Homo sapiens REM1, GTP-binding protein REM 1

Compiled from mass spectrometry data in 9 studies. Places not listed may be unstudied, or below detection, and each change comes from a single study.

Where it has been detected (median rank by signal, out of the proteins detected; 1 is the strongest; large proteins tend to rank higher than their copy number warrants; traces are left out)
- skin-derived mast cells: no. 2600 of 4100 (1 study)
- synovial membrane: no. 3700 of 7000 (1 study)
- MCF10A cells: no. 4000 of 6300 (1 study)
- MRC-5 cells: no. 3900 of 5900 (1 study)
- MRC-5 cells (Homo sapiens with Simian adenovirus Y25 with Severe acute respiratory syndrome coronavirus 2): no. 4000 of 5900 (1 study)

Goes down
- adrenal gland tissue from children; adrenocortical tumour vs normal adrenal tissue: 1.8-fold (n=32)
- brain microvessels isolated from post-mortem human cortex; development group (neonates and infants) vs children and adults: 4.2-fold (n=10)
- laser-microdissected epithelial cells from human fallopian tube lesions and high-grade serous carcinoma; STIL vs FOXJ1-negative epithelium: 3.4-fold (n=8)
- laser-microdissected epithelial cells from human fallopian tube lesions and high-grade serous carcinoma; invasive carcinoma vs FOXJ1-negative epithelium: 3.8-fold (n=6)
- human SH-SY5Y neuroblastoma cells; differentiation for 10 days vs undifferentiated, wild type: 2.5-fold (n=3)

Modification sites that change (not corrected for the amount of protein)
- S18 phosphorylation (O75628): left ventricle myocardium of adult humans; advanced heart failure vs non-failing control: 1.6-fold higher (n=8)
- S18 phosphorylation (O75628): human skin-derived mast cells cultured from skin; SCF (8 min) vs untreated: 1.8-fold higher (n=3)
- S18 phosphorylation (O75628): human skin-derived mast cells cultured from skin; SCF (30 min) vs untreated: 7.2-fold higher (n=3)
- S18 phosphorylation (O75628): human skin-derived mast cells cultured from foreskin tissue; SCF (8 min) vs untreated: 1.8-fold higher (n=3)
- S18 phosphorylation (O75628): human skin-derived mast cells cultured from foreskin tissue; SCF (30 min) vs untreated: 7.2-fold higher (n=3)
- S24 phosphorylation (O75628): human skin-derived mast cells cultured from skin; SCF (8 min) vs untreated: 2.5-fold higher (n=3)
- S24 phosphorylation (O75628): human skin-derived mast cells cultured from skin; SCF (30 min) vs untreated: 6.6-fold higher (n=3)
- S24 phosphorylation (O75628): human skin-derived mast cells cultured from foreskin tissue; SCF (8 min) vs untreated: 2.5-fold higher (n=3)
- S24 phosphorylation (O75628): human skin-derived mast cells cultured from foreskin tissue; SCF (30 min) vs untreated: 6.6-fold higher (n=3)